**BT_1667 (Antitoxin) in Bacteroides thetaiotaomicron [Q8A758]**

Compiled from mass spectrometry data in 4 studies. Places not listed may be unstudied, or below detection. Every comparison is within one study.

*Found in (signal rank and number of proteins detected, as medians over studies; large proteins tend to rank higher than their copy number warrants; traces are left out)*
• cultured cells (Bacteroides thetaiotaomicron with Agathobacter rectalis) — rank 300 of 2000 (1 study)
• cultured cells — rank 960 of 1900 (3 studies, 300 to 1000)

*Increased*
• egg-white protein vs glucose as sole carbon source, in Bacteroides thetaiotaomicron VPI-5482 cultures in minimal medium: 3.3-fold (n=3)
• egg-white protein vs yeast protein as sole carbon source, in Bacteroides thetaiotaomicron VPI-5482 cultures in minimal medium: 2-fold (n=4)
• BT1221 (G6PDH) deletion vs wild type, in whole cells of Bacteroides thetaiotaomicron VPI-5482: 22-fold (n=6)
• rokA (glucokinase) deletion vs wild type, in whole cells of Bacteroides thetaiotaomicron VPI-5482: 19-fold (n=5)
• rokA deletion in ppGpp0 background vs ppGpp0 alone, in whole cells of Bacteroides thetaiotaomicron VPI-5482: 2.1-fold (n=6)

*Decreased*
• ppGpp0 in rokA deletion vs rokA deletion alone, in whole cells of Bacteroides thetaiotaomicron VPI-5482: 5.7-fold (n=5)